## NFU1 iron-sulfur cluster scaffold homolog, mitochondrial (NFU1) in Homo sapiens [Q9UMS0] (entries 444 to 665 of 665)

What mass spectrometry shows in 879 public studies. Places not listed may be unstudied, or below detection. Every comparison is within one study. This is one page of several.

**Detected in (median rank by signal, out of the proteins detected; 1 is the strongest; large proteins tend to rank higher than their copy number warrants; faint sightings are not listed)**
• Ewing sarcoma cells — no. 3800 of 7300 (1 study)
• ARPE-19 cells — no. 4000 of 8300 (1 study)
• renal proximal tubular epithelial cells (Homo sapiens with BK polyomavirus) — no. 3800 of 7500 (1 study)
• anterior lens capsule — no. 3300 of 5500 (1 study)
• lung — no. 3800 of 7300 (4 studies, 2300 to 4500)
• ovarian tumor — no. 3800 of 7300 (3 studies, 2400 to 3900)
• H441 cells — no. 3900 of 7700 (2 studies, 3800 to 4000)
• MD55A3 cells — no. 3900 of 7700 (1 study)
• MRC-5 cells — no. 3500 of 5900 (1 study)
• granulosa cells — no. 3400 of 5700 (1 study)
• OCI-AML5 cells — no. 3500 of 5900 (1 study)
• A549-hACE2 cells — no. 3700 of 6700 (1 study)
• RCC4 cells — no. 3600 of 6300 (1 study)
• SET-2 cells — no. 3500 of 5900 (1 study)
• MDA-MB-231-LM2 cells — no. 3400 of 5600 (1 study)
• Mono-Mac-6 cells — no. 3500 of 6000 (1 study)
• Ishikawa cells — no. 3300 of 5400 (2 studies, 2300 to 4400)
• articular chondrocytes — no. 3900 of 7200 (1 study)
• HMy2.C1R cells — no. 4000 of 7700 (1 study)
• dentate gyrus — no. 3200 of 4900 (1 study)
• MRC-5 cells (Homo sapiens with Simian adenovirus Y25 with Severe acute respiratory syndrome coronavirus 2) — no. 3500 of 5900 (1 study)
• soleus muscle — no. 3500 of 5800 (1 study)
• PSN1 cells — no. 4400 of 8900 (1 study)
• N/TERT keratinocytes — no. 3200 of 4700 (1 study)
• melanoma cells — no. 4000 of 7400 (1 study)
• pancreatic tumor — no. 4200 of 8200 (2 studies, 3200 to 5300)
• A549-hACE2 cells (Homo sapiens with Severe acute respiratory syndrome coronavirus 2) — no. 3800 of 6700 (1 study)
• iPSC-derived myoblasts — no. 3600 of 5700 (1 study)
• KG-1a cells — no. 3600 of 6000 (1 study)
• skin tumor — no. 3800 of 6500 (1 study)
• MOLM-13 cells — no. 3600 of 5800 (3 studies, 970 to 3900)
• hippocampal graft (Homo sapiens with Mus musculus) — no. 4200 of 7600 (1 study)
• LX-2 cells — no. 4100 of 7300 (2 studies, 3300 to 5000)
• cultured cancer cells — no. 4400 of 8300 (1 study)
• Flp-In 293 cells — no. 4200 of 7700 (1 study)
• vertebra — no. 3700 of 5700 (1 study)
• Kasumi-1 cells — no. 3800 of 5900 (1 study)
• HCCLM3 cells — no. 3700 of 5800 (1 study)
• pelvis — no. 3600 of 5400 (1 study)
• RS4;11 cells — no. 3800 of 5800 (1 study)
• OE33 cells — no. 3700 of 5500 (1 study)
• HEL92.1.7 cells — no. 3800 of 5800 (1 study)
• UT-7 cells — no. 3800 of 5900 (1 study)
• urothelial cells — no. 4300 of 7500 (1 study)
• HFFF-TERT fibroblasts (Homo sapiens with human cytomegalovirus) — no. 4300 of 7300 (1 study)
• luminal progenitor cells — no. 3800 of 5800 (1 study)
• ML-2 cells — no. 3800 of 5800 (1 study)
• head and neck squamous cell carcinoma tumor — no. 4800 of 9200 (1 study)
• 1BR3-hTERT cells — no. 4400 of 7400 (1 study)
• iPSC-derived neural cells — no. 4600 of 8300 (1 study)
• intestinal epithelial cell monolayers — no. 3800 of 5500 (1 study)
• cervical squamous cell carcinoma cells — no. 4100 of 6300 (1 study)
• urothelial cells (Homo sapiens with BK polyomavirus) — no. 4500 of 7500 (1 study)
• K029A cells — no. 4200 of 6600 (1 study)
• HaCaT cells (Homo sapiens with Human alphaherpesvirus 1) — no. 4300 of 6600 (1 study)
• organotypic epidermis — no. 4300 of 6700 (1 study)
• esophagus — no. 4000 of 5900 (2 studies, 3900 to 4200)
• exocrine pancreas parenchyma — no. 4000 of 5900 (1 study)
• OPM-2 cells — no. 4800 of 8100 (1 study)
• iPSC-derived midbrain progenitor cells — no. 4300 of 6700 (1 study)
• HFFF2 cells — no. 4300 of 6700 (1 study)
• PLB-985 cells — no. 4100 of 5900 (1 study)
• COR-L24 cells — no. 4900 of 8500 (1 study)
• MEL202 R625G-DEG cells — no. 4800 of 7900 (1 study)
• fibroblasts (Homo sapiens with human cytomegalovirus) — no. 4400 of 6600 (1 study)
• CD8+ CAR-T cells — no. 4300 of 6400 (1 study)
• THP-1 macrophages (Homo sapiens with Vaccinia virus) — no. 4600 of 7200 (1 study)
• HFFF-TERT fibroblasts (Homo sapiens with Human betaherpesvirus 5) — no. 4600 of 7000 (2 studies, 4200 to 4900)
• LP-1 cells — no. 5000 of 8100 (1 study)
• cultured breast cell line — no. 4600 of 6900 (1 study)
• mesangial cells — no. 4600 of 6800 (1 study)
• mesenchymal stem cells — no. 4900 of 7500 (1 study)
• embryoid bodies — no. 5500 of 9500 (1 study)
• D283 Med cells — no. 5600 of 9600 (1 study)
• MCF7 and T47D cells — no. 4900 of 7400 (1 study)
• NALM-6 cells — no. 5300 of 8100 (1 study)
• LM2 cells — no. 5100 of 7400 (1 study)
• NCI-H929 cells — no. 5500 of 8500 (1 study)
• iPSC-derived neuronal cells — no. 5300 of 7600 (1 study)

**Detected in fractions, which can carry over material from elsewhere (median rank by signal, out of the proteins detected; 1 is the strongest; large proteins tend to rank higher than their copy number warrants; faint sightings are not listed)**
• HEK293T cells, mitochondria — no. 270 of 2700 (2 studies, 240 to 310)
• HAP1 cells, mitochondria — no. 280 of 2700 (1 study)
• K562 cells, mitochondria — no. 350 of 3100 (1 study)
• K562 cells, mitochondria soluble fraction — no. 290 of 2200 (1 study)
• IMR-90 cells, soluble fraction — no. 540 of 7100 (1 study)
• fibroblasts, mitochondria-enriched membranes — no. 420 of 3100 (1 study)
• MDA-MB-231 cells, membranes — no. 540 of 4300 (1 study)
• U2OS cells, mitochondria-enriched membranes — no. 510 of 3900 (1 study)
• hippocampus, lysis buffer extract — no. 700 of 4300 (1 study)
• HEK293 cells, mitochondria — no. 920 of 6900 (3 studies, 600 to 1400)
• HEK293F cells, microsomes — no. 800 of 3500 (1 study)
• retina, RIPA buffer extract — no. 950 of 4600 (1 study)
• SH-SY5Y cells, mitochondria — no. 810 of 3000 (1 study)
• HEK293 cells, nucleoplasm — no. 1100 of 4000 (1 study)
• PC-3 cells, membranes — no. 1200 of 4600 (1 study)
• retina, lysis buffer extract — no. 1300 of 4400 (1 study)
• glioblastoma cells, mitochondria-associated membranes — no. 2100 of 7500 (1 study)
• engineered vascular tissue, soluble extract — no. 2200 of 8100 (1 study)

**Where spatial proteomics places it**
• mitochondrion — U2OS cells, NCI-H1975 cells, NCI-H2009 cells, Flp-In 293 cells, MRC-5 cells, fibroblasts, liver, HEK293 cells, SGBS adipocytes, iNeurons, iPSC-CMs, CFBE41o- cells, A549 cells

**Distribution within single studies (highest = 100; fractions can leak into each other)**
• MDA-MB-157 cells 100, SUM149PT cells 91, HCC1419 cells 78, MCF7 cells 76, down to BT-20 cells 53
• Caki-2 cells 100, A-498 cells 43, ACHN cells 39, ECRF24 cells 38, down to Caki-1 cells 32
• KG-1 cells 100, NB4 cells 96, OCI-AML3 cells 80, SIG-M5 cells 75, down to MM1 cells 20
• SH-4 cells 100, SK-MEL-3 cells 67, G-361 cells 66, SK-MEL-1 cells 52, down to A375 cells 15
• SU.86.86 cells 100, KYSE-270 cells 92, TT cells 56, COR-L24 cells 18
• adipocytes 100, white adipose tissue 45, stromal vascular fraction 31
• HLE cells 100, Huh7 cells 78, SNU-387 cells 72, SNU-182 cells 71, down to HuH-1 cells 18
• NCI-H2030 cells 100, MCF7 cells 79, K562 cells 64, LPS141 cells 51, down to SK-MEL-147 cells 30
• AsPC-1 cells 100, MIA PaCa-2 cells 91, HPAC cells 64, Panc 10.05 cells 61, down to SW1990 cells 27
• K562 cells 100, HepG2 cells 74, RKO cells 73, U2OS cells 66, down to MCF7 cells 4
• HLE cells 100, Huh7 cells 78, SNU-387 cells 71, SNU-182 cells 71, down to HuH-1 cells 18
• CaOV3 cells 100, SK-OV-3 cells 80, A2780 cells 57, JHOC-5 cells 56, down to NIH:OVCAR-3 cells 22
• fractions of neural stem cells: cytosol 100, whole 88, nucleus 37
• fractions of HEK293T cells: whole 100, REEP5-positive ER membrane vesicles 67, microsomes 47
• fractions of HEK293T cells: whole 100, SEC61b-positive ER membrane vesicles 51, microsomes 35
• fractions of MDA-MB-231 cells: motile vesicles 100, blebbisomes 39, large extracellular vesicles 18, small extracellular vesicles 1

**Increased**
• human 22Rv1 prostate cancer cells vs human RWPE-1 benign prostate epithelial cells; 22Rv1 prostate cancer cells vs benign RWPE-1 cells, both in MEM: 2.3x (n=3)
• BRAF-inhibitor-resistant human A375R melanoma cells selected with PLX4032 vs human A375 melanoma cells; BRAF-inhibitor-resistant A375R vs parental A375, both DMSO-treated: 1.5x (n=4)
• chromatin fraction of human BLaER1 cells; 24 h after induction vs uninduced, both DMSO vehicle: 2.8x (n=3)
• human neocortex-derived neuroepithelial stem cell cultures; 90 days of differentiation vs undifferentiated stem cells: 2.5x (n=3)
• adipocytes differentiated in culture from stromal vascular fraction cells of human subcutaneous adipose tissue; rosiglitazone vs solvent control: 1.9x (n=7)
• human HCC827 lung adenocarcinoma cells; gefitinib-resistant HCC827/GR vs parental HCC827: 1.8x (n=3)
• human HEK293 cells; MFN2-FLAG re-expression vs MFN2 knockout: 2.3x (n=5)
• 3D spheroids of primary human hepatocytes; serum-free substitute vs fetal bovine serum at seeding, 1 week culture: 1.6x (n=4)
• human HFF-1 foreskin fibroblasts; HCMV infection (72 h) vs mock, in wild-type cells: 1.6x (n=4)
• human HFF-1 foreskin fibroblasts; HCMV infection (72 h) vs mock, in ZAP knockout cells: 1.6x (n=4)
• human HMC3 microglial cells; Torin2 (24 h) vs DMSO: 1.7x (n=3)
• NP-40-insoluble fraction of human IMR90 lung fibroblasts; replicative senescent vs proliferative: 1.7x (n=4)
• NP-40-insoluble fraction of human IMR90 lung fibroblasts; replicative senescent vs proliferative, both ATP-supplemented: 1.8x (n=4)
• human iPSC-derived NGN2-induced glial-free excitatory neurons (igNeurons) differentiated from iPSCs; day 40 neurons vs undifferentiated iPSCs: 1.7x (n=3)
• human Ff-I01 iPSCs differentiated into hepatocyte-like cells in 2D culture; day 13 of differentiation vs day 0 iPSCs: 1.4x (n=3)
• human Ff-I01 iPSCs differentiated into hepatocyte-like cells in 2D culture; day 17 of differentiation vs day 0 iPSCs: 3.7x (n=2)
• human Ff-I01 iPSCs differentiated into hepatocyte-like cells in 2D culture; day 21 of differentiation vs day 0 iPSCs: 2.6x (n=3)
• human K029A melanoma cells; pitavastatin (24 h) vs DMSO, in BRAF-inhibitor resistant cells: 1.4x (n=3)
• human LNCaP prostate cancer cells grown as 3D organoids in matrix; bicalutamide-resistant vs parental: 1.9x (n=4)
• human LNCaP prostate cancer cells vs human RWPE-1 benign prostate epithelial cells; LNCaP prostate cancer cells vs benign RWPE-1 cells, both in MEM: 2.4x (n=3)
• human MCF-7 breast cancer cells FACS-sorted from 3D spheroids; co-culture with neural progenitor cells vs spheroids alone: 1.7x (n=4)
• human MM.1S multiple myeloma cells; E14 (1 µM, 18 h) vs DMSO: 2x (n=4)
• primary human myotubes differentiated in culture from skeletal muscle myoblasts in serum-free medium; IGF1 supplementation vs none, day 8 of differentiation: 2.4x (n=4)
• human PANC-1 pancreatic cancer cells; PRLX-93936 (500 nM, 10 h) vs DMSO: 1.6x (n=3)
• pancreatic cells differentiated in vitro from human embryonic stem cell line HUES8; day 59 duct-like organoids vs day 13 pancreatic progenitors: 1.4x (n=3)
• human PaTu-8902 pancreatic cancer cells; 500 nM brequinar (7 days) vs DMSO: 1.3x (n=3)
• human PC3 prostate cancer cells vs human RWPE-1 benign prostate epithelial cells; PC3 prostate cancer cells vs benign RWPE-1 cells, both in MEM: 1.8x (n=3)
• orthotopic tumours from human LNCaP prostate cancer cells grown in the prostate of male nude mice; castration-resistant LNCaP-AI vs hormone-naive LNCaP tumours: 4.6x (n=3)
• human RPE1 cells arrested in G1 with palbociclib; palbociclib alone (enlarged) vs palbociclib plus Torin1 for 6 days: 1.4x (n=3)
• human RPE1 cells arrested in G1 with palbociclib; enlarged cells vs contact-inhibited cells, both in palbociclib for 6 days: 1.4x (n=3)
• in vitro differentiated human SGBS adipocytes; rosiglitazone vs DMSO (8 days): 2.4x (n=3)
• in vitro differentiated human SGBS adipocytes; 10 µM TBBPA vs DMSO (8 days): 1.9x (n=4)
• in vitro differentiated human SGBS adipocytes; 10 µM TBBPS vs DMSO (8 days): 3.2x (n=4)
• in vitro differentiated human SGBS adipocytes; 10 µM TCBPS vs DMSO (8 days): 2.3x (n=4)
• vastus lateralis skeletal muscle of adult men; long-term endurance training vs untrained, in men: 1.3x (n=9)
• vastus lateralis skeletal muscle of adult women; long-term endurance training vs untrained, in women: 1.3x (n=8)
• patient-derived SU-DIPGXIII diffuse midline glioma cells; FB23-2 (8 µM, 24 h) vs DMSO: quantified only in FB23-2 (n=3)
• human U937 promonocytic cells; DON plus prostratin vs untreated: 1.4x (n=3)
• tissue-engineered human veins; reconditioning with whole blood vs decellularized: 2x (n=15)
• human WERI-RB1 retinoblastoma cells; etoposide-resistant WERI-ETOR vs parental WERI-RB1: 1.5x (n=5)

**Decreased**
• human A549 lung carcinoma cells (lysate); actinomycin D + nutlin-3a vs untreated: 2.2x (n=3)
• human A549 lung carcinoma cells; PRDX6 knockdown vs control siRNA, both with 4 Gy ionizing radiation: 1.6x (n=3)
• human cerebral organoids derived from stem cells; day 25 vs day 0 of differentiation: 1.3x (n=4)
• human cerebral organoids derived from stem cells; day 43 vs day 0 of differentiation: 1.4x (n=4)
• human cerebral organoids derived from stem cells; day 70 vs day 0 of differentiation: 1.6x (n=4)
• human cerebral organoids derived from stem cells; day 120 vs day 0 of differentiation: 1.8x (n=4)
• human cultured cells; cysteine vs untreated: 1.8x (n=3)
• human DU145 prostate cancer cells; GC7 vs untreated: 3.5x (n=3)
• embryoid bodies differentiated from human hi12 iPSCs vs human hi12 induced pluripotent stem cells; embryoid bodies vs iPSCs: 1.4x (n=3)
• embryoid bodies differentiated from human H9 embryonic stem cells vs human H9 embryonic stem cells; embryoid body differentiation vs undifferentiated stem cells: 1.3x (n=3)
• patient-derived GNS166 glioma stem cells cultured as adherent neural stem cell cultures; 5 µM FRB44 vs untreated: 1.5x (n=4)
• human HEK293 Flp-In T-REx cells; ATP5MG-tFT expression vs no fusion protein: 2x (n=4)
• human HEK293 cells; MFN2 knockout vs wild type: 2.1x (n=5)
• human HEK293 cells; COX6B1 knockout vs wild type: 1.7x (n=3)
• human HEK cells with inducible His-tagged SPG7; doxycycline-induced SPG7 E409Q vs uninduced (DMSO): 1.8x (n=5)
• human HEK293T cells; DMAC1 knockout vs wild type: 2.6x (n=3)
• human HEK293T cells; 10-fold excess cysteine vs complete medium (24 h): 1.5x (n=4)
• human HEK293T cells; MG132 vs DMSO in complete medium: 2x (n=4)
• human HEK293T cells; MLN4924 vs DMSO in complete medium: 1.7x (n=4)
• human HEK293T cells; MG132 vs DMSO in cysteine-free medium: 2.3x (n=4)
• human HEK293T cells; MLN4924 vs DMSO in cysteine-free medium: 1.7x (n=4)
• hepatic progenitor cells (day 9 of differentiation) derived from human embryonic stem cells; HNF4A DNA-binding domain deletion vs wild type, at day 9: 2.2x (n=4)
• immature hepatocytes (day 16 of differentiation) derived from human embryonic stem cells; HNF4A DNA-binding domain deletion vs wild type, at day 16: 1.9x (n=4)
• human HepG2 hepatoma cells; acetaminophen vs DMSO vehicle: 1.7x (n=3)
• proliferative early-passage human IMR90 lung fibroblasts; serum starvation (0.01% FBS, 1 day) vs complete medium: 1.8x (n=3)
• human KOLF2.1J iPSCs differentiated into neurons in culture; day 28 of neuronal differentiation vs undifferentiated iPSCs: 1.9x (n=5)
• human K029A melanoma cells; chronic BRAF-inhibitor resistant vs parental, both DMSO-treated: 3x (n=3)
• immortalized human KM155C25 skeletal muscle satellite cells; differentiation day 2 (48 h) vs proliferating myoblasts (day -1): 1.3x (n=3)
• immortalized human KM155C25 skeletal muscle satellite cells; differentiation day 3 (72 h) vs proliferating myoblasts (day -1): 1.3x (n=3)
• human MCF7 breast cancer cells; long-term estrogen-deprived (LTED) vs parental, both serum-starved and unstimulated: 1.6x (n=3)
• human MCF7 breast cancer cells; long-term estrogen-deprived (LTED) cells in their own estrogen-free medium vs parental cells in normal medium: 1.6x (n=3)
• human MDA-MB-231 triple-negative breast cancer cells; TR-57 (150 nM, 48 h) vs DMSO vehicle: 60x (n=11)
• human pancreatic ductal adenocarcinoma cells; JWJ-01-306 (3 days) vs DMSO: 1.7x (n=3)
• human pancreatic ductal adenocarcinoma cells; sotorasib plus JWJ-01-306 vs sotorasib alone (3 days): 1.6x (n=3)
• human pancreatic ductal adenocarcinoma cells; JWJ-01-306 (5 days) vs DMSO: 1.7x (n=3)
• neurons differentiated from human pluripotent stem cells; fragile X syndrome vs control: 1.5x (n=4)
• human RD-ES Ewing sarcoma cells with doxycycline-inducible EWSR1-FLI1 shRNA; doxycycline-induced EWSR1-FLI1 knockdown vs untreated: 2.1x (n=3)
• human ReNcell neural stem cells differentiated into neurons; day 3 vs day 0 of neuronal induction, 2D culture: 1.5x (n=2)
• human ReNcell neural stem cells differentiated into neurons; day 8 vs day 0 of neuronal induction, 2D culture: 1.8x (n=2)
• human ReNcell neural stem cells differentiated into neurons; day 18 vs day 0 of neuronal induction, 2D culture: 1.5x (n=2)
• human ReNcell neural stem cells differentiated into neurons; day 18 vs day 0 of neuronal induction, 3D culture: 1.5x (n=2)
• human SU-DHL-6 diffuse large B cell lymphoma cells; DOT1L inhibitor plus EZH2 inhibitor vs DMSO: 1.7x (n=4)
• human SW1222 colorectal cancer cells; acidic pH 6.4 vs pH 7.4, both in hypoxia: 1.7x (n=3)
• undifferentiated human THP-1 monocytic cells; 20 nm ammonium gold nanoparticles (15 µg/mL, 24 h) vs untreated: 1.6x (n=3)
• human U251 glioblastoma cells under continuous temozolomide treatment; temozolomide for 6 days vs untreated: 1.8x (n=5)
• human U251 glioblastoma cells under continuous temozolomide treatment; temozolomide for 10 days vs untreated: 1.5x (n=5)

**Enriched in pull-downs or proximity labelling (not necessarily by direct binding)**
• acyl-biotin exchange streptavidin pull-downs from human HEK293 cells; hydroxylamine-treated (S-palmitoylated protein enrichment) vs no hydroxylamine control: quantified only in hydroxylamine (n=4)
• antibody-guided proximity-labeling pull-downs from human HEK293T cells; anti-SSBP1 antibody vs control IgG: quantified only in SSBP1 antibody (n=3)
• antibody-guided proximity-labeling pull-downs from human HEK293T cells; anti-TOMM20 antibody vs control IgG: 8.2x (n=3)

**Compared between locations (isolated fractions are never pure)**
• Homo sapiens; primary adipocytes vs stromal vascular fraction: 3x higher (n=7)
• Homo sapiens CD4+ T cells; membrane/organelle fraction vs cytosol, resting cells: 4.2x higher (n=3)
• laser-microdissected epithelial cells from human fallopian tube lesions and high-grade serous carcinoma; FOXJ1-positive vs FOXJ1-negative epithelium: 2x higher (n=25)
• human HEK293T cells expressing cleavable epitope-tagged REEP5; microsomes vs cell lysate: 2.2x lower (n=3)
• human HEK293T cells expressing cleavable epitope-tagged SEC61b; microsomes vs cell lysate: 2.9x lower (n=3)
• Homo sapiens; HepG2 cells vs PH5CH hepatocytes: 1.6x lower (n=3)
• Homo sapiens; Huh-7 Lunet hepatoma cells vs HEK293 cells: 1.8x higher (n=4)
• Homo sapiens; KURAMOCHI vs NIHOVCAR3 cells: 2x higher (n=6)
• Homo sapiens; KURAMOCHI vs CAOV3 cells: 2.3x lower (n=6)
• extracellular vesicles from human MDA-MB-231 breast cancer cells; MoVes vs small EVs: 170x higher (n=3)
• human neural stem cells; nucleus vs whole cell input: 2.4x lower (n=4)
• human neural stem cells; nucleus vs cytosol: 2.7x lower (n=4)
• Homo sapiens; hSYN1::dTomato+ neurons vs SOX2::EGFP+ progenitors at day 40: 1.4x higher (n=3)
• Homo sapiens; hSYN1::dTomato+ neurons vs SOX2::EGFP+ progenitors at day 60: 1.5x higher (n=3)
• Homo sapiens; hSYN1::dTomato+ neurons vs SOX2::EGFP+ progenitors at day 90: 1.4x higher (n=3)
• Homo sapiens; islets vs exocrine tissue, non-pregnant: 1.6x higher (n=6)
• Homo sapiens; PC3 vs 22RV1 cells, both vehicle controls in full medium: 2.1x lower (n=2)
• Homo sapiens; SCC-25 cells vs HSC-6 cells: 2.8x lower (n=3)
• Homo sapiens; whole adipose tissue vs stromal vascular fraction: 1.5x higher (n=7)